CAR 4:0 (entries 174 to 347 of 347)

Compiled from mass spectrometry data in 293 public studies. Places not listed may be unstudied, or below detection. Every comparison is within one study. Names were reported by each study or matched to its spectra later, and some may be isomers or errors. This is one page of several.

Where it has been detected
- hippocampus (Mus musculus): 1 study
- urine (Mus musculus): 1 study
- bronchoalveolar lavage fluid (Mus musculus): 1 study
- bone marrow-derived macrophages (Mus musculus with Escherichia coli): 1 study
- Pfa1 cells (Mus musculus): 1 study
- cerebral cortex (Mus musculus): 1 study
- extensor digitorum longus muscle (Mus musculus): 1 study
- MPNST cell lines (Mus musculus): 1 study
- HY15549 cells (Mus musculus): 1 study
- astrocytes (Mus musculus): 1 study
- portal vein plasma (Mus musculus): 1 study
- small cell lung cancer cells (Mus musculus): 1 study
- T cells (Mus musculus): 1 study
- blood serum (Oncorhynchus mykiss): 1 study
- skeletal muscle (Oryctolagus cuniculus): 1 study
- infected red blood cells (Plasmodium falciparum with Homo sapiens): 1 study
- intestine (Rattus norvegicus): 1 study
- brain (Rattus norvegicus): 1 study
- cortex (Rattus norvegicus): 1 study
- hypothalamus (Rattus norvegicus): 1 study
- gastrocnemius muscle (Rattus norvegicus): 1 study
- skeletal muscle (vastus lateralis) (Rattus norvegicus): 1 study
- heart (Rattus norvegicus): 1 study
- kidney (Rattus norvegicus): 1 study
- adrenal gland (Rattus norvegicus): 1 study
- colon (Rattus norvegicus): 1 study
- spleen (Rattus norvegicus): 1 study
- ovary (Rattus norvegicus): 1 study
- lung (Rattus norvegicus): 1 study
- small intestine (Rattus norvegicus): 1 study
- brown adipose tissue (Rattus norvegicus): 1 study
- white adipose tissue (Rattus norvegicus): 1 study
- vena cava (Rattus norvegicus): 1 study
- cultured cells (Trypanosoma brucei brucei): 1 study
- dental plaque (microbial community with Homo sapiens): 1 study
- feces (microbial community with Mus musculus): 1 study
- small intestine lumen (microbial community with Homo sapiens): 1 study
- stool (microbial community with Homo sapiens): 1 study
- seawater (microbial community): 1 study
- sea ice (microbial community): 1 study
- oceanic water column (microbial community): 1 study

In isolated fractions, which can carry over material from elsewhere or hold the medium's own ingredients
- culture medium (Homo sapiens): 2 studies
- endometrial mesenchymal stem cells, culture medium (Homo sapiens): 1 study
- HT-29 cells, culture medium (Homo sapiens): 1 study
- Caco-2 cells, culture medium (Homo sapiens): 1 study
- induced neural stem cells, culture medium (Homo sapiens): 1 study
- BT-474 cells, culture medium (Homo sapiens): 1 study
- CAR-T cells, culture medium (Homo sapiens): 1 study
- heart interstitial fluid, interstitial fluid (Mus musculus): 1 study
- kidney interstitial fluid, interstitial fluid (Mus musculus): 1 study
- liver interstitial fluid, interstitial fluid (Mus musculus): 1 study
- lung interstitial fluid, interstitial fluid (Mus musculus): 1 study
- mesenchymal stem cells, cytosol (Mus musculus): 1 study
- mesenchymal stem cells, mitochondria (Mus musculus): 1 study
- culture medium (Mus musculus): 1 study
- surface seawater, particulate matter (microbial community): 1 study

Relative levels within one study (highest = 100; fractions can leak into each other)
- Canis lupus familiaris: duodenum 100, ileum 85, colon 10, rectum 3
- Mus musculus: heart 100, liver 67, lung 56, kidney 47
- Mus musculus: heart interstitial fluid interstitial fluid 100, kidney interstitial fluid interstitial fluid 49, lung interstitial fluid interstitial fluid 37, liver interstitial fluid interstitial fluid 3

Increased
- ranolazine vs no ranolazine in vemurafenib-resistant cells [human A375 melanoma cells]: 2.7× (n=4)
- stage 3 breast cancer vs healthy controls [blood plasma of women with breast cancer vs blood plasma of women]: 1.6× (n=47)
- stage 4 breast cancer vs healthy controls [blood plasma of women with breast cancer vs blood plasma of women]: 1.8× (n=23)
- immediately after 90-minute run vs before run [plasma of young adult volunteers]: 2.1× (n=19)
- 72 h after total body irradiation vs before irradiation [blood plasma of patients receiving hematopoietic stem cell transplantation]: 2.3× (n=36)
- male vs female, sedentary controls [blood plasma of adult male F344 rats vs blood plasma of adult female F344 rats]: 1.8× (n=5)
- septic shock with gram-negative bloodstream infection vs ICU controls [blood plasma of adult intensive care unit patients]: 1.6× (n=21)
- MCJ knockout vs wild type [CD8 CAR-T cells generated in vitro from mouse lymph node and spleen T cells]: 1.6× (n=3)
- 30 h after C. difficile challenge vs before challenge [cecal content of cefoperazone-treated adult C57BL/6 mice]: 10× (n=7)
- embryonic (E14.5) CSF vs adult female CSF, both fresh [fresh cerebrospinal fluid of CD-1 mice vs fresh cerebrospinal fluid of adult CD-1 mice]: 24× (n=4)
- embryonic (E14.5) CSF vs adult male CSF, both fresh [fresh cerebrospinal fluid of CD-1 mice vs fresh cerebrospinal fluid of adult CD-1 mice]: 18× (n=4)
- embryonic (E14.5) CSF vs adult female CSF, both frozen [frozen cerebrospinal fluid of CD-1 mice vs frozen cerebrospinal fluid of adult CD-1 mice]: 32× (n=4)
- embryonic (E14.5) CSF vs adult male CSF, both frozen [frozen cerebrospinal fluid of CD-1 mice vs frozen cerebrospinal fluid of adult CD-1 mice]: 26× (n=4)
- day 18 of induction therapy (including pegylated asparaginase) vs diagnosis before treatment [cerebrospinal fluid of pediatric acute lymphoblastic leukemia patients]: 1.5× (n=57)
- 11 Gy irradiation vs not irradiated, both after saline infusion [colon of mice]: 5.7× (n=4)
- Crohn's disease vs non-IBD controls [human stool samples]: 9.1× (n=56)
- 8 Gy irradiation vs not irradiated, both after saline infusion [stool of mice]: 1.7× (n=4)
- 7 Gy irradiation vs not irradiated, both after iron dextran infusion [stool of mice]: 1.9× (n=4)
- 8 Gy irradiation vs not irradiated, both after iron dextran infusion [stool of mice]: 2.2× (n=4)
- 10 Gy irradiation vs not irradiated, both after iron dextran infusion [stool of mice]: 1.9× (n=4)
- 11 Gy irradiation vs not irradiated, both after iron dextran infusion [stool of mice]: 2.1× (n=4)
- grain-based chow vs low-fiber purified diet, both with anti-PD-1 [feces of female C57BL/6J mice bearing subcutaneous tumors]: 3.6× (n=6)
- Altered Schaedler flora colonization vs germ-free [feces of adult male C57BL/6 mice]: 2.4× (n=6)
- IDH1 knockdown vs no knockdown [glioma tumor neurospheres grown in culture]: 1.8× (n=5)
- SNAT2 knockout (no doxycycline) vs SNAT2 re-expressed (doxycycline) [mouse HY15549 iSNAT2 KPC pancreatic cancer cells (endogenous Slc38a2 deleted, dox-inducible human SLC38A2)]: 4× (n=5)
- DON vs untreated [HY19636 mouse pancreatic ductal adenocarcinoma cells]: 1.8× (n=3)
- DRP-104 vs untreated [HY19636 mouse pancreatic ductal adenocarcinoma cells]: 2.4× (n=3)
- Hira guide RNA sg1Hira vs Cas9 only, in Fh1 knockout cells [Fh1 floxed mouse kidney epithelial cells expressing Cas9]: 1.6× (n=3)
- involution day 4 vs lactation day 10 [liver of female rats]: 1.6× (n=4)
- intermittent fasting vs ad libitum feeding, in wild-type mice [liver of adult mice]: 2.2× (n=4)
- daytime feeding vs night feeding, collected at ZT23 [liver of adult male C57BL/6 mice]: 20× (n=3)
- 4 weeks after Mycobacterium tuberculosis infection vs uninfected [lung of adult female BALB/c mice]: 2.2× (n=6)
- 12 weeks after Mycobacterium tuberculosis infection vs uninfected [lung of adult female BALB/c mice]: 2× (n=5)
- long-chain triglyceride ketogenic diet vs control diet [WM47 human melanoma xenograft tumors in mice]: 1.6× (n=7)
- BCS plus copper chloride vs BCS alone [human NALM6 leukemia cells]: 4.8× (n=3)
- carboplatin-resistant vs parental [human OVCAR-5 cells]: 1.7× (n=3)
- ZT22 vs ZT10 in wild type [quadriceps muscle of 8-month-old male mice]: 2.3× (n=3)
- 8 weeks of endurance treadmill training vs sedentary control [white adipose tissue of adult female F344 rats]: 1.8× (n=5)

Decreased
- 786-M2A ccRCC cells vs HK2 renal epithelial cells [human 786-M2A clear cell renal carcinoma metastatic cells cultured in Plasmax with 2.5% FBS vs human HK2 renal proximal tubule epithelial cells cultured in Plasmax with 2.5% FBS]: 1.5× (n=12)
- maple syrup urine disease vs healthy control [whole blood of human donors]: 4.4× (n=3)
- high-fat diet with placebo vs chow diet [plasma of 129S6/SvEvTac mice from Taconic Farms]: 3.3× (n=4)
- diet-induced obesity vs lean [blood plasma of male Wistar rats]: 2× (n=4)
- long-chain triglyceride ketogenic diet vs control diet [plasma of mice bearing A375 human melanoma xenografts]: 1.7× (n=11)
- long-chain triglyceride ketogenic diet vs control diet [plasma of mice bearing WM3000 human melanoma xenografts]: 3.2× (n=12)
- long-chain triglyceride ketogenic diet vs control diet [plasma of mice bearing WM3311 human melanoma xenografts]: 2× (n=10)
- long-chain triglyceride ketogenic diet vs control diet [plasma of mice bearing WM47 human melanoma xenografts]: 2.7× (n=7)
- high-fat diet vs chow diet [cardiac puncture plasma of male C57BL/6J mice]: 1.8× (n=8)
- high-fat diet vs chow diet [portal vein plasma of male C57BL/6J mice]: 2.1× (n=8)
- antibiotic cocktail vs normal drinking water, both exposed to air [serum of adult male C57BL/6J mice]: 1.6× (n=7)
- LPS priming and ATP stimulation vs untreated [bone marrow-derived macrophages from mice, cultured with L929-conditioned medium]: 13× (n=4)
- 5 uM Fasnall vs untreated [human BT-474 breast cancer cells (intracellular metabolites)]: 1.9× (n=3)
- 40 uM Fasnall vs untreated [human BT-474 breast cancer cells (intracellular metabolites)]: 8× (n=3)
- 40 uM Fasnall plus 1 uM GSK2194069 vs 40 uM Fasnall alone [human BT-474 breast cancer cells (intracellular metabolites)]: 1.9× (n=3)
- G6pd knockout vs G6pd control [activated splenic naive CD8+ T cells from male C57BL/6J mice, cultured with anti-CD3, anti-CD28 and IL-2 for 24 h]: 3.1× (n=3)
- Pgd knockout vs Pgd flox/flox control [activated splenic CD8+ T cells from mice, cultured 24 h with anti-CD3, anti-CD28 and IL-2]: 1.7× (n=3)
- metronidazole vs placebo, both on high-fat diet [cecal contents of 129S1/SvImJ mice]: 2.6× (n=4)
- vancomycin vs placebo, both on high-fat diet [cecal contents of 129S1/SvImJ mice]: 4.2× (n=4)
- vancomycin vs placebo, both on high-fat diet [cecal contents of C57BL/6J mice]: 2.1× (n=4)
- amoxicillin vs vehicle [luminal contents of the colon of C57BL/6 mice]: 4.8× (n=5)
- amoxicillin vs vehicle [luminal contents of the distal small intestine of C57BL/6 mice]: 4× (n=6)
- vegan diet vs omnivore diet [stool of healthy adult volunteers]: 3× (n=8)
- age 24 months vs birth [feces of infants and young children]: 120× (n=40)
- specific pathogen free microbiota vs germ-free [feces of adult male C57BL/6 mice]: 4.5× (n=6)
- 5 days low serum vs standard culture, patient fibroblasts [cultured human fibroblasts from patients]: 4.8× (n=7)
- 5 days low serum vs standard culture, control fibroblasts [cultured human fibroblasts from patients]: 4.7× (n=7)
- 11-day hindlimb immobilization vs control [gastrocnemius muscle of 4-month-old male FoxO1,3,4flox/flox mice]: 2.1× (n=4)
- 11-day hindlimb immobilization vs control, in FoxO1,3,4 triple-knockout mice [gastrocnemius muscle of 4-month-old male muscle-specific FoxO1,3,4 triple-knockout mice]: 2.1× (n=4)
- CHCHD10 S55L mutant vs wild type at 225 days [heart tissue of mice]: 2.2× (n=5)
- 8 weeks of endurance training vs sedentary control [heart of young adult male F344 rats]: 1.7× (n=5)
- Rev-erbα/β cardiomyocyte knockout vs wild type, both on chow diet [heart ventricle of male mice]: 5.7× (n=3)
- Rev-erbα/β cardiomyocyte knockout vs wild type, both on high-fat high-sucrose diet [heart ventricle of male mice]: 7.9× (n=3)
- Dars2 knockout vs control, both Dars2 fl/fl mice given tamoxifen [intestinal epithelial cells from the proximal small intestine of adult Dars2 fl/fl mice]: 4.7× (n=8)
- 100 nM folic acid vs 2,000 nM folic acid (6 days) [human K562 cells cultured in RPMI]: 2.7× (n=4)
- SHIN1 (1.25 uM, 48 h) vs vehicle, both in 2000 nM folic acid [human K562 cells]: 2× (n=3)
- 100 nM folic acid for 4 days vs 2,000 nM folic acid [human K562 cells]: 2.5× (n=4)
- 100 nM folic acid for 8 days vs 2,000 nM folic acid [human K562 cells]: 5.2× (n=3)
- cecal ligation and puncture sepsis (24 h) vs sham, both given 12C-serine [kidney of adult mice]: 3.6× (n=4)
- Fh1 knockout vs Fh1 floxed, both with Cas9 only [Fh1 floxed mouse kidney epithelial cells expressing Cas9]: 3.8× (n=3)
- olaparib (320 uM, 24 h) vs untreated [human Kuramochi ovarian cancer cells, drug-naive parental]: 4.2× (n=3)
- olaparib-resistant (T320) vs drug-naive parental, both off drug [human Kuramochi ovarian cancer cells adapted to 320 uM olaparib vs human Kuramochi ovarian cancer cells, drug-naive parental]: 3× (n=3)
- olaparib (320 uM, 24 h) vs untreated, in resistant cells [human Kuramochi ovarian cancer cells adapted to 320 uM olaparib]: 6.2× (n=3)
- GalNAc-siChREBP vs GalNAc-siCtrl [liver of male obese-prone CD Sprague Dawley rats fed a high-fat/high-sucrose diet]: 1.9× (n=4)
- beta-thalassemia (Hbbth3/+) vs wild type [liver macrophages from adult female mice]: 2.9× (n=11)
- TNFα + IL1β vs vehicle, 48 h, attached [human MDA-MB-453 breast cancer cells cultured with 13C11-tryptophan]: 2.2× (n=3)
- 100 nM folic acid for 4 days vs 2,000 nM folic acid [mouse erythroleukemia (MEL) cells in culture]: 2.6× (n=4)
- 100 nM folic acid for 6 days vs 2,000 nM folic acid [mouse erythroleukemia (MEL) cells in culture]: 3.7× (n=3)
- 100 nM folic acid for 8 days vs 2,000 nM folic acid [mouse erythroleukemia (MEL) cells in culture]: 4.3× (n=3)
- mFOLFIRINOX for 24 h vs vehicle [human MiaPaCa-2 pancreatic cancer cells]: 2.6× (n=3)
- BCS vs vehicle [human MOLT16 leukemia cells]: 1.6× (n=3)
- BCS vs vehicle [human NALM6 leukemia cells]: 2.2× (n=3)
- BCS vs vehicle [human NALM6 leukemia cells]: 4.7× (n=3)
- BCS copper chelation (6-8 days) vs vehicle [human NALM6 B-cell acute lymphoblastic leukemia cells]: 4.6× (n=3)
- chemoresistant NCI/ADR-RES vs chemosensitive parental OVCAR-8 cells [human NCI/ADR-RES cancer cells vs human OVCAR-8 ovarian cancer cells]: 4.7× (n=4)
- affected frontal scalp vs unaffected occipital scalp in frontal fibrosing alopecia [human scalp skin biopsies]: 1.5× (n=12)
- 6-mercaptopurine (24 h) vs none, both with BCS [human SEM B-cell acute lymphoblastic leukemia cells]: 1.9× (n=3)
- Ndufs4 knockout vs wild type [white quadriceps muscle of male mice aged 45-50 days]: 1.8× (n=19)
- ASCL1-high neuroendocrine floaters vs ASCL1-low non-neuroendocrine stickers [small cell lung cancer cells derived from Rb1/Trp53 floxed (RP) mouse tumours]: 1.9× (n=10)
- Ndufs4 knockout vs wild type [soleus muscle of male mice aged 45-50 days after overnight fasting]: 2.1× (n=18)
- 7 Gy irradiation vs not irradiated, both saline-infused [spleen of mice]: 2.7× (n=4)
- 8 Gy irradiation vs not irradiated, both saline-infused [spleen of mice]: 2.9× (n=4)
- 9 Gy irradiation vs not irradiated, both saline-infused [spleen of mice]: 3.1× (n=4)
- 10 Gy irradiation vs not irradiated, both saline-infused [spleen of mice]: 3.7× (n=4); this study has 4 more such comparisons
- 5 mM metformin (24 h) vs untreated [human SUM-159 breast cancer cells]: 1.8× (n=4)
- dimerizer (24 h) vs untreated [human U2OS osteosarcoma cells expressing Dmr-PERK]: 2.5× (n=3)
- 4-day vegetarian diet vs habitual omnivorous diet [urine of healthy omnivorous adult women]: 1.5× (n=35)
- day 7 vs day 0 after estrus [uterine flushing fluid of cyclic Holstein cows]: 17× (n=4)
- fasting for 4 hours vs fed ad libitum [whole Caenorhabditis elegans worms]: 4.1× (n=3)

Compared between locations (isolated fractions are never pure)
- colon vs ileum [gastrointestinal tract samples of dogs]: 8.2× lower (n=6)
- kidney vs heart [Mus musculus]: 3× lower (n=8)
- kidney vs heart interstitial fluid [Mus musculus interstitial fluid]: 2.7× lower (n=8)
- liver vs kidney, both saline-treated [Mus musculus]: 2.6× lower (n=5)
- liver vs heart [Mus musculus]: 1.7× lower (n=8)
- liver vs heart interstitial fluid [Mus musculus interstitial fluid]: 39× lower (n=8)
- lung vs heart [Mus musculus]: 1.6× lower (n=7)
- lung vs heart interstitial fluid [Mus musculus interstitial fluid]: 2× lower (n=8)